# Macaca mulatta H9H523 – Ig-like domain-containing protein

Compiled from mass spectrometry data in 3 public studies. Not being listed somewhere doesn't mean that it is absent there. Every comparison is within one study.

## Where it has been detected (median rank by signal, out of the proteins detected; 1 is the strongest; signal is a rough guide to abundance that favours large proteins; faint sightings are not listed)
• seminal plasma; #470 of 1600 (1 study)
• ileocecum; #950 of 5300 (1 study)
• uterus; #980 of 4800 (1 study)
• femoral artery; #900 of 3500 (1 study)
• femoral vein; #900 of 3300 (1 study)
• heart; #1000 of 3300 (1 study)
• aortic arch; #1400 of 4800 (1 study)
• ovary; #1300 of 4400 (1 study)
• facial skin; #1300 of 3400 (1 study)
• carotid artery; #1500 of 4500 (1 study)
• lung; #1900 of 6200 (1 study)
• pituitary gland; #2100 of 7200 (1 study)
• spleen; #2000 of 6400 (1 study)
• thymus; #2200 of 6800 (1 study)
• stomach; #2300 of 6600 (1 study)
• thyroid gland; #2000 of 5000 (1 study)
• duodenum; #2200 of 5900 (1 study)
• fallopian tube; #2300 of 6400 (1 study)
• skin of back; #2600 of 5300 (1 study)
• adrenal gland; #3900 of 7100 (1 study)

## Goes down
• albumin-depleted amniotic fluid from pregnant rhesus macaques | gestation day 110 vs day 85 | 1.6× (n=7)
• albumin-depleted amniotic fluid from pregnant rhesus macaques | gestation day 135 vs day 85 | 1.5× (n=7)